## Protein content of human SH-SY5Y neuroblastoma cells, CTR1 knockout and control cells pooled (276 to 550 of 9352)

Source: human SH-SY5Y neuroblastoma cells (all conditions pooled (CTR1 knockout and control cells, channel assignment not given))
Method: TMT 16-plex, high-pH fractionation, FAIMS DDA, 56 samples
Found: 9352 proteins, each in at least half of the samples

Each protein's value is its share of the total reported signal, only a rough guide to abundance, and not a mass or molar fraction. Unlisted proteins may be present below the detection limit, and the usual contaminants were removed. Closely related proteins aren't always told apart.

{"rank": 276, "gene": "DNM1L", "name": "Dynamin-1-like protein", "amount (%)": 0.059}
{"rank": 277, "gene": "EIF5A", "name": "Eukaryotic translation initiation factor 5A-1", "amount (%)": 0.059}
{"rank": 278, "gene": "AARS1", "name": "Alanine--tRNA ligase, cytoplasmic", "amount (%)": 0.059}
{"rank": 279, "gene": "DARS1", "name": "Aspartate--tRNA ligase, cytoplasmic", "amount (%)": 0.058}
{"rank": 280, "gene": "SMC4", "name": "Structural maintenance of chromosomes protein 4", "amount (%)": 0.058}
{"rank": 281, "gene": "HDGF", "name": "Hepatoma-derived growth factor", "amount (%)": 0.058}
{"rank": 282, "gene": "PBRM1", "name": "Protein polybromo-1", "amount (%)": 0.058}
{"rank": 283, "gene": "TFRC", "name": "Transferrin receptor protein 1", "amount (%)": 0.058}
{"rank": 284, "gene": "MCM4", "name": "DNA replication licensing factor MCM4", "amount (%)": 0.058}
{"rank": 285, "gene": "SRSF1", "name": "Serine/arginine-rich splicing factor 1", "amount (%)": 0.058}
{"rank": 286, "gene": "MDN1", "name": "Midasin", "amount (%)": 0.058}
{"rank": 287, "gene": "PGM1", "name": "Phosphoglucomutase-1", "amount (%)": 0.057}
{"rank": 288, "gene": "BAZ1B", "name": "Tyrosine-protein kinase BAZ1B", "amount (%)": 0.057}
{"rank": 289, "gene": "EIF3B", "name": "Eukaryotic translation initiation factor 3 subunit B", "amount (%)": 0.057}
{"rank": 290, "gene": "MTREX", "name": "Exosome RNA helicase MTR4", "amount (%)": 0.057}
{"rank": 291, "gene": "DDX18", "name": "ATP-dependent RNA helicase DDX18", "amount (%)": 0.057}
{"rank": 292, "gene": "IARS2", "name": "Isoleucine--tRNA ligase, mitochondrial", "amount (%)": 0.057}
{"rank": 293, "gene": "SYNCRIP", "name": "Heterogeneous nuclear ribonucleoprotein Q", "amount (%)": 0.057}
{"rank": 294, "gene": "NCAPD2", "name": "Condensin complex subunit 1", "amount (%)": 0.057}
{"rank": 295, "gene": "RRP12", "name": "RRP12-like protein", "amount (%)": 0.057}
{"rank": 296, "gene": "SMARCC1", "name": "SWI/SNF complex subunit SMARCC1", "amount (%)": 0.056}
{"rank": 297, "gene": "GOLGB1", "name": "Golgin subfamily B member 1", "amount (%)": 0.056}
{"rank": 298, "gene": "NNT", "name": "NAD(P) transhydrogenase, mitochondrial", "amount (%)": 0.056}
{"rank": 299, "gene": "HSD17B4", "name": "Peroxisomal multifunctional enzyme type 2", "amount (%)": 0.056}
{"rank": 300, "gene": "PYGB", "name": "Glycogen phosphorylase, brain form", "amount (%)": 0.056}
{"rank": 301, "gene": "CORO1C", "name": "Coronin-1C", "amount (%)": 0.056}
{"rank": 302, "gene": "ATP1A1", "name": "Sodium/potassium-transporting ATPase subunit alpha-1", "amount (%)": 0.056}
{"rank": 303, "gene": "PPM1G", "name": "Protein phosphatase 1G", "amount (%)": 0.056}
{"rank": 304, "gene": "CNOT1", "name": "CCR4-NOT transcription complex subunit 1", "amount (%)": 0.056}
{"rank": 305, "gene": "ANXA6", "name": "Annexin A6", "amount (%)": 0.056}
{"rank": 306, "gene": "KLC1", "name": "Kinesin light chain 1", "amount (%)": 0.056}
{"rank": 307, "gene": "SACS", "name": "Sacsin", "amount (%)": 0.056}
{"rank": 308, "gene": "ATIC", "name": "Bifunctional purine biosynthesis protein ATIC", "amount (%)": 0.055}
{"rank": 309, "gene": "DBN1", "name": "Drebrin", "amount (%)": 0.055}
{"rank": 310, "gene": "BCAP31", "name": "B-cell receptor-associated protein 31", "amount (%)": 0.055}
{"rank": 311, "gene": "TOP2A", "name": "DNA topoisomerase 2-alpha", "amount (%)": 0.055}
{"rank": 312, "gene": "H1-5", "name": "Histone H1.5", "amount (%)": 0.055}
{"rank": 313, "gene": "MAGED2", "name": "Melanoma-associated antigen D2", "amount (%)": 0.055}
{"rank": 314, "gene": "ITGB1", "name": "Integrin beta-1", "amount (%)": 0.055}
{"rank": 315, "gene": "ACIN1", "name": "Apoptotic chromatin condensation inducer in the nucleus", "amount (%)": 0.055}
{"rank": 316, "gene": "RBM14", "name": "RNA-binding protein 14", "amount (%)": 0.055}
{"rank": 317, "gene": "QARS1", "name": "Glutamine--tRNA ligase", "amount (%)": 0.054}
{"rank": 318, "gene": "COPB1", "name": "Coatomer subunit beta", "amount (%)": 0.054}
{"rank": 319, "gene": "BCLAF1", "name": "Bcl-2-associated transcription factor 1", "amount (%)": 0.054}
{"rank": 320, "gene": "ARHGDIA", "name": "Rho GDP-dissociation inhibitor 1", "amount (%)": 0.054}
{"rank": 321, "gene": "DNMT1", "name": "DNA (cytosine-5)-methyltransferase 1", "amount (%)": 0.054}
{"rank": 322, "gene": "CTNNA1", "name": "Catenin alpha-1", "amount (%)": 0.054}
{"rank": 323, "gene": "MYBBP1A", "name": "Myb-binding protein 1A", "amount (%)": 0.054}
{"rank": 324, "gene": "TNPO1", "name": "Transportin-1", "amount (%)": 0.054}
{"rank": 325, "gene": "NSF", "name": "Vesicle-fusing ATPase", "amount (%)": 0.054}
{"rank": 326, "gene": "HNRNPA3", "name": "Heterogeneous nuclear ribonucleoprotein A3", "amount (%)": 0.054}
{"rank": 327, "gene": "AP2B1", "name": "AP-2 complex subunit beta", "amount (%)": 0.053}
{"rank": 328, "gene": "EIF5B", "name": "Eukaryotic translation initiation factor 5B", "amount (%)": 0.053}
{"rank": 329, "gene": "RUVBL1", "name": "RuvB-like 1", "amount (%)": 0.053}
{"rank": 330, "gene": "TLN2", "name": "Talin-2", "amount (%)": 0.053}
{"rank": 331, "gene": "ANXA5", "name": "Annexin A5", "amount (%)": 0.053}
{"rank": 332, "gene": "RBBP4", "name": "Histone-binding protein RBBP4", "amount (%)": 0.053}
{"rank": 333, "gene": "DIS3", "name": "Exosome complex exonuclease RRP44", "amount (%)": 0.053}
{"rank": 334, "gene": "PRKCSH", "name": "Glucosidase 2 subunit beta", "amount (%)": 0.053}
{"rank": 335, "gene": "LONP1", "name": "Lon protease homolog, mitochondrial", "amount (%)": 0.053}
{"rank": 336, "gene": "DDX39B", "name": "Spliceosome RNA helicase DDX39B", "amount (%)": 0.053}
{"rank": 337, "gene": "RPL5", "name": "Large ribosomal subunit protein uL18", "amount (%)": 0.053}
{"rank": 338, "gene": "EEF1G", "name": "Elongation factor 1-gamma", "amount (%)": 0.053}
{"rank": 339, "gene": "ARPC2", "name": "Actin-related protein 2/3 complex subunit 2", "amount (%)": 0.053}
{"rank": 340, "gene": "BZW1", "name": "eIF5-mimic protein 2", "amount (%)": 0.053}
{"rank": 341, "gene": "MCM7", "name": "DNA replication licensing factor MCM7", "amount (%)": 0.053}
{"rank": 342, "gene": "RPL27", "name": "Large ribosomal subunit protein eL27", "amount (%)": 0.052}
{"rank": 343, "gene": "DNAJC7", "name": "DnaJ homolog subfamily C member 7", "amount (%)": 0.052}
{"rank": 344, "gene": "PPP5C", "name": "Serine/threonine-protein phosphatase 5", "amount (%)": 0.052}
{"rank": 345, "gene": "PSMD12", "name": "26S proteasome non-ATPase regulatory subunit 12", "amount (%)": 0.052}
{"rank": 346, "gene": "RPS7", "name": "Small ribosomal subunit protein eS7", "amount (%)": 0.052}
{"rank": 347, "gene": "GARS1", "name": "Glycine--tRNA ligase", "amount (%)": 0.052}
{"rank": 348, "gene": "USP5", "name": "Ubiquitin carboxyl-terminal hydrolase 5", "amount (%)": 0.052}
{"rank": 349, "gene": "VDAC1", "name": "Non-selective voltage-gated ion channel VDAC1", "amount (%)": 0.052}
{"rank": 350, "gene": "SEC31A", "name": "Protein transport protein Sec31A", "amount (%)": 0.052}
{"rank": 351, "gene": "GMPS", "name": "GMP synthase [glutamine-hydrolyzing]", "amount (%)": 0.052}
{"rank": 352, "gene": "PAICS", "name": "Bifunctional phosphoribosylaminoimidazole carboxylase/phosphoribosylaminoimidazole succinocarboxamide synthetase", "amount (%)": 0.051}
{"rank": 353, "gene": "SNRPD2", "name": "Small nuclear ribonucleoprotein Sm D2", "amount (%)": 0.051}
{"rank": 354, "gene": "RPL34", "name": "Large ribosomal subunit protein eL34", "amount (%)": 0.051}
{"rank": 355, "gene": "GTF3C1", "name": "General transcription factor 3C polypeptide 1", "amount (%)": 0.051}
{"rank": 356, "gene": "ALDH18A1", "name": "Delta-1-pyrroline-5-carboxylate synthase", "amount (%)": 0.051}
{"rank": 357, "gene": "SERBP1", "name": "SERPINE1 mRNA-binding protein 1", "amount (%)": 0.051}
{"rank": 358, "gene": "ADH5", "name": "Alcohol dehydrogenase class-3", "amount (%)": 0.051}
{"rank": 359, "gene": "CTTN", "name": "Src substrate cortactin", "amount (%)": 0.051}
{"rank": 360, "gene": "UBA6", "name": "Ubiquitin-like modifier-activating enzyme 6", "amount (%)": 0.051}
{"rank": 361, "gene": "SYNPO2", "name": "Synaptopodin-2", "amount (%)": 0.05}
{"rank": 362, "gene": "RPL35A", "name": "Large ribosomal subunit protein eL33", "amount (%)": 0.05}
{"rank": 363, "gene": "RPL10", "name": "Large ribosomal subunit protein uL16", "amount (%)": 0.05}
{"rank": 364, "gene": "RPSA", "name": "Small ribosomal subunit protein uS2", "amount (%)": 0.05}
{"rank": 365, "gene": "PDIA6", "name": "Protein disulfide-isomerase A6", "amount (%)": 0.05}
{"rank": 366, "gene": "RPLP0", "name": "Large ribosomal subunit protein uL10", "amount (%)": 0.05}
{"rank": 367, "gene": "RCC2", "name": "Protein RCC2", "amount (%)": 0.05}
{"rank": 368, "gene": "PHGDH", "name": "D-3-phosphoglycerate dehydrogenase", "amount (%)": 0.05}
{"rank": 369, "gene": "POLR2B", "name": "DNA-directed RNA polymerase II subunit RPB2", "amount (%)": 0.05}
{"rank": 370, "gene": "SART3", "name": "Spliceosome associated factor 3, U4/U6 recycling protein", "amount (%)": 0.05}
{"rank": 371, "gene": "RAB1A", "name": "Ras-related protein Rab-1A", "amount (%)": 0.05}
{"rank": 372, "gene": "PDHA1", "name": "Pyruvate dehydrogenase E1 component subunit alpha, somatic form, mitochondrial", "amount (%)": 0.049}
{"rank": 373, "gene": "MAOA", "name": "Amine oxidase [flavin-containing] A", "amount (%)": 0.049}
{"rank": 374, "gene": "XPO5", "name": "Exportin-5", "amount (%)": 0.049}
{"rank": 375, "gene": "PITPNB", "name": "Phosphatidylinositol transfer protein beta isoform", "amount (%)": 0.049}
{"rank": 376, "gene": "PEBP1", "name": "Phosphatidylethanolamine-binding protein 1", "amount (%)": 0.049}
{"rank": 377, "gene": "HADHB", "name": "Trifunctional enzyme subunit beta, mitochondrial", "amount (%)": 0.049}
{"rank": 378, "gene": "IPO7", "name": "Importin-7", "amount (%)": 0.048}
{"rank": 379, "gene": "EIF2S2", "name": "Eukaryotic translation initiation factor 2 subunit 2", "amount (%)": 0.048}
{"rank": 380, "gene": "POLR2A", "name": "DNA-directed RNA polymerase II subunit RPB1", "amount (%)": 0.048}
{"rank": 381, "gene": "PAK2", "name": "Serine/threonine-protein kinase PAK 2", "amount (%)": 0.048}
{"rank": 382, "gene": "RECQL", "name": "ATP-dependent DNA helicase Q1", "amount (%)": 0.048}
{"rank": 383, "gene": "PSIP1", "name": "PC4 and SFRS1-interacting protein", "amount (%)": 0.048}
{"rank": 384, "gene": "YWHAQ", "name": "14-3-3 protein theta", "amount (%)": 0.048}
{"rank": 385, "gene": "SRRM2", "name": "Serine/arginine repetitive matrix protein 2", "amount (%)": 0.048}
{"rank": 386, "gene": "LGALS1", "name": "Galectin-1", "amount (%)": 0.048}
{"rank": 387, "gene": "YWHAG", "name": "14-3-3 protein gamma", "amount (%)": 0.048}
{"rank": 388, "gene": "RPL24", "name": "Large ribosomal subunit protein eL24", "amount (%)": 0.048}
{"rank": 389, "gene": "FH", "name": "Fumarate hydratase, mitochondrial", "amount (%)": 0.048}
{"rank": 390, "gene": "SNRPA", "name": "U1 small nuclear ribonucleoprotein A", "amount (%)": 0.047}
{"rank": 391, "gene": "IDH2", "name": "Isocitrate dehydrogenase [NADP], mitochondrial", "amount (%)": 0.047}
{"rank": 392, "gene": "NARS1", "name": "Asparagine--tRNA ligase, cytoplasmic", "amount (%)": 0.047}
{"rank": 393, "gene": "ECPAS", "name": "Proteasome adapter and scaffold protein ECM29", "amount (%)": 0.047}
{"rank": 394, "gene": "SNRNP70", "name": "U1 small nuclear ribonucleoprotein 70 kDa", "amount (%)": 0.047}
{"rank": 395, "gene": "PRKCA", "name": "Protein kinase C alpha type", "amount (%)": 0.047}
{"rank": 396, "gene": "RPS5", "name": "Small ribosomal subunit protein uS7", "amount (%)": 0.047}
{"rank": 397, "gene": "COPG1", "name": "Coatomer subunit gamma-1", "amount (%)": 0.047}
{"rank": 398, "gene": "CDC37", "name": "Hsp90 co-chaperone Cdc37", "amount (%)": 0.047}
{"rank": 399, "gene": "GSPT2", "name": "Eukaryotic peptide chain release factor GTP-binding subunit ERF3B", "amount (%)": 0.047}
{"rank": 400, "gene": "ABCF1", "name": "ATP-binding cassette sub-family F member 1", "amount (%)": 0.047}
{"rank": 401, "gene": "IMPDH2", "name": "Inosine-5'-monophosphate dehydrogenase 2", "amount (%)": 0.047}
{"rank": 402, "gene": "VPS35", "name": "Vacuolar protein sorting-associated protein 35", "amount (%)": 0.047}
{"rank": 403, "gene": "DCTN1", "name": "Dynactin subunit 1", "amount (%)": 0.047}
{"rank": 404, "gene": "MSH6", "name": "DNA mismatch repair protein Msh6", "amount (%)": 0.047}
{"rank": 405, "gene": "UTP20", "name": "Small subunit processome component 20 homolog", "amount (%)": 0.047}
{"rank": 406, "gene": "PSMC2", "name": "26S proteasome regulatory subunit 7", "amount (%)": 0.047}
{"rank": 407, "gene": "OLA1", "name": "Obg-like ATPase 1", "amount (%)": 0.046}
{"rank": 408, "gene": "EIF2S1", "name": "Eukaryotic translation initiation factor 2 subunit 1", "amount (%)": 0.046}
{"rank": 409, "gene": "SAE1", "name": "SUMO-activating enzyme subunit 1", "amount (%)": 0.046}
{"rank": 410, "gene": "MYEF2", "name": "Myelin expression factor 2", "amount (%)": 0.046}
{"rank": 411, "gene": "EML4", "name": "Echinoderm microtubule-associated protein-like 4", "amount (%)": 0.046}
{"rank": 412, "gene": "PSMD13", "name": "26S proteasome non-ATPase regulatory subunit 13", "amount (%)": 0.046}
{"rank": 413, "gene": "LIMCH1", "name": "LIM and calponin homology domains-containing protein 1", "amount (%)": 0.046}
{"rank": 414, "gene": "HNRNPF", "name": "Heterogeneous nuclear ribonucleoprotein F", "amount (%)": 0.046}
{"rank": 415, "gene": "GDI2", "name": "Rab GDP dissociation inhibitor beta", "amount (%)": 0.046}
{"rank": 416, "gene": "GLO1", "name": "Lactoylglutathione lyase", "amount (%)": 0.046}
{"rank": 417, "gene": "PRRC2C", "name": "Protein PRRC2C", "amount (%)": 0.046}
{"rank": 418, "gene": "SF3A1", "name": "Splicing factor 3A subunit 1", "amount (%)": 0.045}
{"rank": 419, "gene": "RNPEP", "name": "Aminopeptidase B", "amount (%)": 0.045}
{"rank": 420, "gene": "HECTD1", "name": "E3 ubiquitin-protein ligase HECTD1", "amount (%)": 0.045}
{"rank": 421, "gene": "NOP56", "name": "Nucleolar protein 56", "amount (%)": 0.045}
{"rank": 422, "gene": "WDR1", "name": "WD repeat-containing protein 1", "amount (%)": 0.045}
{"rank": 423, "gene": "DARS2", "name": "Aspartate--tRNA ligase, mitochondrial", "amount (%)": 0.045}
{"rank": 424, "gene": "SRP54", "name": "Signal recognition particle subunit SRP54", "amount (%)": 0.045}
{"rank": 425, "gene": "HNRNPUL2", "name": "Heterogeneous nuclear ribonucleoprotein U-like protein 2", "amount (%)": 0.045}
{"rank": 426, "gene": "LTA4H", "name": "Leukotriene A-4 hydrolase", "amount (%)": 0.045}
{"rank": 427, "gene": "RPA1", "name": "Replication protein A 70 kDa DNA-binding subunit", "amount (%)": 0.045}
{"rank": 428, "gene": "SRSF3", "name": "Serine/arginine-rich splicing factor 3", "amount (%)": 0.045}
{"rank": 429, "gene": "NUP205", "name": "Nuclear pore complex protein Nup205", "amount (%)": 0.045}
{"rank": 430, "gene": "THRAP3", "name": "Thyroid hormone receptor-associated protein 3", "amount (%)": 0.045}
{"rank": 431, "gene": "USP7", "name": "Ubiquitin carboxyl-terminal hydrolase 7", "amount (%)": 0.045}
{"rank": 432, "gene": "NSUN2", "name": "RNA cytosine C(5)-methyltransferase NSUN2", "amount (%)": 0.045}
{"rank": 433, "gene": "MARS1", "name": "Methionine--tRNA ligase, cytoplasmic", "amount (%)": 0.045}
{"rank": 434, "gene": "CLASP1", "name": "CLIP-associating protein 1", "amount (%)": 0.045}
{"rank": 435, "gene": "VDAC2", "name": "Non-selective voltage-gated ion channel VDAC2", "amount (%)": 0.045}
{"rank": 436, "gene": "SUPT6H", "name": "Transcription elongation factor SPT6", "amount (%)": 0.045}
{"rank": 437, "gene": "ACTR3", "name": "Actin-related protein 3", "amount (%)": 0.045}
{"rank": 438, "gene": "EEF1D", "name": "Elongation factor 1-delta", "amount (%)": 0.044}
{"rank": 439, "gene": "HP1BP3", "name": "Heterochromatin protein 1-binding protein 3", "amount (%)": 0.044}
{"rank": 440, "gene": "IGF2BP3", "name": "Insulin-like growth factor 2 mRNA-binding protein 3", "amount (%)": 0.044}
{"rank": 441, "gene": "RPS10", "name": "Small ribosomal subunit protein eS10", "amount (%)": 0.044}
{"rank": 442, "gene": "MAP1A", "name": "Microtubule-associated protein 1A", "amount (%)": 0.044}
{"rank": 443, "gene": "PPID", "name": "Peptidyl-prolyl cis-trans isomerase D", "amount (%)": 0.044}
{"rank": 444, "gene": "DDX19A", "name": "ATP-dependent RNA helicase DDX19A", "amount (%)": 0.044}
{"rank": 445, "gene": "PC", "name": "Pyruvate carboxylase, mitochondrial", "amount (%)": 0.044}
{"rank": 446, "gene": "EIF3I", "name": "Eukaryotic translation initiation factor 3 subunit I", "amount (%)": 0.044}
{"rank": 447, "gene": "TRRAP", "name": "Transformation/transcription domain-associated protein", "amount (%)": 0.044}
{"rank": 448, "gene": "EIF3L", "name": "Eukaryotic translation initiation factor 3 subunit L", "amount (%)": 0.044}
{"rank": 449, "gene": "KHDRBS1", "name": "KH domain-containing, RNA-binding, signal transduction-associated protein 1", "amount (%)": 0.044}
{"rank": 450, "gene": "PDS5A", "name": "Sister chromatid cohesion protein PDS5 homolog A", "amount (%)": 0.044}
{"rank": 451, "gene": "DDX23", "name": "Probable ATP-dependent RNA helicase DDX23", "amount (%)": 0.043}
{"rank": 452, "gene": "SPAG9", "name": "C-Jun-amino-terminal kinase-interacting protein 4", "amount (%)": 0.043}
{"rank": 453, "gene": "IPO9", "name": "Importin-9", "amount (%)": 0.043}
{"rank": 454, "gene": "HARS1", "name": "Histidine--tRNA ligase, cytoplasmic", "amount (%)": 0.043}
{"rank": 455, "gene": "RTCB", "name": "RNA-splicing ligase RtcB homolog", "amount (%)": 0.043}
{"rank": 456, "gene": "MAP2", "name": "Microtubule-associated protein 2", "amount (%)": 0.043}
{"rank": 457, "gene": "ARCN1", "name": "Coatomer subunit delta", "amount (%)": 0.043}
{"rank": 458, "gene": "H1-10", "name": "Histone H1.10", "amount (%)": 0.043}
{"rank": 459, "gene": "CKAP4", "name": "Cytoskeleton-associated protein 4", "amount (%)": 0.043}
{"rank": 460, "gene": "EIF4B", "name": "Eukaryotic translation initiation factor 4B", "amount (%)": 0.043}
{"rank": 461, "gene": "HCFC1", "name": "Host cell factor 1", "amount (%)": 0.043}
{"rank": 462, "gene": "RPL18", "name": "Large ribosomal subunit protein eL18", "amount (%)": 0.043}
{"rank": 463, "gene": "CEP170", "name": "Centrosomal protein of 170 kDa", "amount (%)": 0.043}
{"rank": 464, "gene": "PSMC3", "name": "26S proteasome regulatory subunit 6A", "amount (%)": 0.043}
{"rank": 465, "gene": "USO1", "name": "General vesicular transport factor p115", "amount (%)": 0.043}
{"rank": 466, "gene": "SEPTIN7", "name": "Septin-7", "amount (%)": 0.043}
{"rank": 467, "gene": "LARP1", "name": "La-related protein 1", "amount (%)": 0.043}
{"rank": 468, "gene": "PSMA1", "name": "Proteasome subunit alpha type-1", "amount (%)": 0.042}
{"rank": 469, "gene": "RNF213", "name": "E3 ubiquitin-protein ligase RNF213", "amount (%)": 0.042}
{"rank": 470, "gene": "IDH1", "name": "Isocitrate dehydrogenase [NADP] cytoplasmic", "amount (%)": 0.042}
{"rank": 471, "gene": "TP53BP1", "name": "TP53-binding protein 1", "amount (%)": 0.042}
{"rank": 472, "gene": "RPS15A", "name": "Small ribosomal subunit protein uS8", "amount (%)": 0.042}
{"rank": 473, "gene": "RPL36", "name": "Large ribosomal subunit protein eL36", "amount (%)": 0.042}
{"rank": 474, "gene": "RPS6", "name": "Small ribosomal subunit protein eS6", "amount (%)": 0.042}
{"rank": 475, "gene": "AP2A1", "name": "AP-2 complex subunit alpha-1", "amount (%)": 0.042}
{"rank": 476, "gene": "DLD", "name": "Dihydrolipoyl dehydrogenase, mitochondrial", "amount (%)": 0.042}
{"rank": 477, "gene": "ATP13A1", "name": "Endoplasmic reticulum transmembrane helix translocase", "amount (%)": 0.042}
{"rank": 478, "gene": "CUL1", "name": "Cullin-1", "amount (%)": 0.042}
{"rank": 479, "gene": "DNM2", "name": "Dynamin-2", "amount (%)": 0.042}
{"rank": 480, "gene": "ALDH7A1", "name": "Alpha-aminoadipic semialdehyde dehydrogenase", "amount (%)": 0.042}
{"rank": 481, "gene": "BZW2", "name": "eIF5-mimic protein 1", "amount (%)": 0.042}
{"rank": 482, "gene": "SEPTIN6", "name": "Septin-6", "amount (%)": 0.042}
{"rank": 483, "gene": "PRDX2", "name": "Peroxiredoxin-2", "amount (%)": 0.042}
{"rank": 484, "gene": "CTPS2", "name": "CTP synthase 2", "amount (%)": 0.042}
{"rank": 485, "gene": "TXNDC5", "name": "Thioredoxin domain-containing protein 5", "amount (%)": 0.042}
{"rank": 486, "gene": "NAT10", "name": "RNA cytidine acetyltransferase", "amount (%)": 0.041}
{"rank": 487, "gene": "RRM1", "name": "Ribonucleoside-diphosphate reductase large subunit", "amount (%)": 0.041}
{"rank": 488, "gene": "RRBP1", "name": "Ribosome-binding protein 1", "amount (%)": 0.041}
{"rank": 489, "gene": "PLAA", "name": "Phospholipase A-2-activating protein", "amount (%)": 0.041}
{"rank": 490, "gene": "DDX42", "name": "ATP-dependent RNA helicase DDX42", "amount (%)": 0.041}
{"rank": 491, "gene": "ELAVL4", "name": "ELAV-like protein 4", "amount (%)": 0.041}
{"rank": 492, "gene": "FUBP3", "name": "Far upstream element-binding protein 3", "amount (%)": 0.041}
{"rank": 493, "gene": "PRMT1", "name": "Protein arginine N-methyltransferase 1", "amount (%)": 0.041}
{"rank": 494, "gene": "DPYSL2", "name": "Dihydropyrimidinase-related protein 2", "amount (%)": 0.041}
{"rank": 495, "gene": "SLC25A13", "name": "Electrogenic aspartate/glutamate antiporter SLC25A13, mitochondrial", "amount (%)": 0.041}
{"rank": 496, "gene": "IDE", "name": "Insulin-degrading enzyme", "amount (%)": 0.041}
{"rank": 497, "gene": "PSAP", "name": "Prosaposin", "amount (%)": 0.041}
{"rank": 498, "gene": "CNN3", "name": "Calponin-3", "amount (%)": 0.041}
{"rank": 499, "gene": "HK2", "name": "Hexokinase-2", "amount (%)": 0.041}
{"rank": 500, "gene": "PSMD11", "name": "26S proteasome non-ATPase regulatory subunit 11", "amount (%)": 0.041}
{"rank": 501, "gene": "TUBB3", "name": "Tubulin beta-3 chain", "amount (%)": 0.04}
{"rank": 502, "gene": "NDUFS1", "name": "NADH-ubiquinone oxidoreductase 75 kDa subunit, mitochondrial", "amount (%)": 0.04}
{"rank": 503, "gene": "UBE2N", "name": "Ubiquitin-conjugating enzyme E2 N", "amount (%)": 0.04}
{"rank": 504, "gene": "LAP3", "name": "Cytosol aminopeptidase", "amount (%)": 0.04}
{"rank": 505, "gene": "PFAS", "name": "Phosphoribosylformylglycinamidine synthase", "amount (%)": 0.04}
{"rank": 506, "gene": "HMGB1", "name": "High mobility group protein B1", "amount (%)": 0.04}
{"rank": 507, "gene": "TCERG1", "name": "Transcription elongation regulator 1", "amount (%)": 0.04}
{"rank": 508, "gene": "RPL23", "name": "Large ribosomal subunit protein uL14", "amount (%)": 0.04}
{"rank": 509, "gene": "MTA2", "name": "Metastasis-associated protein MTA2", "amount (%)": 0.04}
{"rank": 510, "gene": "ACACA", "name": "Acetyl-CoA carboxylase 1", "amount (%)": 0.04}
{"rank": 511, "gene": "PREP", "name": "Prolyl endopeptidase", "amount (%)": 0.04}
{"rank": 512, "gene": "ABCF2", "name": "ATP-binding cassette sub-family F member 2", "amount (%)": 0.04}
{"rank": 513, "gene": "USP14", "name": "Ubiquitin carboxyl-terminal hydrolase 14", "amount (%)": 0.04}
{"rank": 514, "gene": "GSTP1", "name": "Glutathione S-transferase P", "amount (%)": 0.04}
{"rank": 515, "gene": "VPS13C", "name": "Intermembrane lipid transfer protein VPS13C", "amount (%)": 0.04}
{"rank": 516, "gene": "TBCD", "name": "Tubulin-specific chaperone D", "amount (%)": 0.04}
{"rank": 517, "gene": "PSMC1", "name": "26S proteasome regulatory subunit 4", "amount (%)": 0.04}
{"rank": 518, "gene": "RPL31", "name": "Large ribosomal subunit protein eL31", "amount (%)": 0.04}
{"rank": 519, "gene": "LRRC59", "name": "Leucine-rich repeat-containing protein 59", "amount (%)": 0.04}
{"rank": 520, "gene": "PNPT1", "name": "Polyribonucleotide nucleotidyltransferase 1, mitochondrial", "amount (%)": 0.039}
{"rank": 521, "gene": "PFKM", "name": "ATP-dependent 6-phosphofructokinase, muscle type", "amount (%)": 0.039}
{"rank": 522, "gene": "EIF5", "name": "Eukaryotic translation initiation factor 5", "amount (%)": 0.039}
{"rank": 523, "gene": "NCKAP1", "name": "Nck-associated protein 1", "amount (%)": 0.039}
{"rank": 524, "gene": "ACAA2", "name": "3-ketoacyl-CoA thiolase, mitochondrial", "amount (%)": 0.039}
{"rank": 525, "gene": "STAG2", "name": "Cohesin subunit SA-2", "amount (%)": 0.039}
{"rank": 526, "gene": "SHMT2", "name": "Serine hydroxymethyltransferase, mitochondrial", "amount (%)": 0.039}
{"rank": 527, "gene": "SAFB2", "name": "Scaffold attachment factor B2", "amount (%)": 0.039}
{"rank": 528, "gene": "GNAS", "name": "Guanine nucleotide-binding protein G(s) subunit alpha isoforms short", "amount (%)": 0.039}
{"rank": 529, "gene": "PUF60", "name": "Poly(U)-binding-splicing factor PUF60", "amount (%)": 0.039}
{"rank": 530, "gene": "ASNS", "name": "Asparagine synthetase [glutamine-hydrolyzing]", "amount (%)": 0.039}
{"rank": 531, "gene": "RPL26", "name": "Large ribosomal subunit protein uL24", "amount (%)": 0.039}
{"rank": 532, "gene": "SNRPB", "name": "Small nuclear ribonucleoprotein-associated proteins B and B'", "amount (%)": 0.039}
{"rank": 533, "gene": "SYMPK", "name": "Symplekin", "amount (%)": 0.039}
{"rank": 534, "gene": "EIF3E", "name": "Eukaryotic translation initiation factor 3 subunit E", "amount (%)": 0.039}
{"rank": 535, "gene": "LUC7L2", "name": "Putative RNA-binding protein Luc7-like 2", "amount (%)": 0.039}
{"rank": 536, "gene": "EIF4A3", "name": "Eukaryotic initiation factor 4A-III", "amount (%)": 0.039}
{"rank": 537, "gene": "ST13", "name": "Hsc70-interacting protein", "amount (%)": 0.039}
{"rank": 538, "gene": "FEN1", "name": "Flap endonuclease 1", "amount (%)": 0.039}
{"rank": 539, "gene": "AQR", "name": "RNA helicase aquarius", "amount (%)": 0.039}
{"rank": 540, "gene": "ACAT1", "name": "Acetyl-CoA acetyltransferase, mitochondrial", "amount (%)": 0.038}
{"rank": 541, "gene": "RPL10A", "name": "Large ribosomal subunit protein uL1", "amount (%)": 0.038}
{"rank": 542, "gene": "ABCE1", "name": "ATP-binding cassette sub-family E member 1", "amount (%)": 0.038}
{"rank": 543, "gene": "RPS12", "name": "Small ribosomal subunit protein eS12", "amount (%)": 0.038}
{"rank": 544, "gene": "UBTF", "name": "Nucleolar transcription factor 1", "amount (%)": 0.038}
{"rank": 545, "gene": "RIF1", "name": "Telomere-associated protein RIF1", "amount (%)": 0.038}
{"rank": 546, "gene": "RALY", "name": "RNA-binding protein Raly", "amount (%)": 0.038}
{"rank": 547, "gene": "AP3B1", "name": "AP-3 complex subunit beta-1", "amount (%)": 0.038}
{"rank": 548, "gene": "TPT1", "name": "Translationally-controlled tumor protein", "amount (%)": 0.038}
{"rank": 549, "gene": "UBA2", "name": "SUMO-activating enzyme subunit 2", "amount (%)": 0.038}
{"rank": 550, "gene": "PSMC5", "name": "26S proteasome regulatory subunit 8", "amount (%)": 0.038}